**AP-4 complex subunit epsilon (Os01g0916200) in Oryza sativa**

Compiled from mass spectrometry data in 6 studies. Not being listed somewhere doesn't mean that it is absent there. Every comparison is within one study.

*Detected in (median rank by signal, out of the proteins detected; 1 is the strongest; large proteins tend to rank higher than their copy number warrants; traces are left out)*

  seedling; #870 of 4200 (1 study)
  shoot; #1500 of 4300 (1 study)
  shoot (Oryza sativa with Rhizoctonia solani); #1500 of 4300 (1 study)
  leaf; #2200 of 7700 (4 studies, 1700 to 5400)
  seed; #1900 of 6000 (1 study)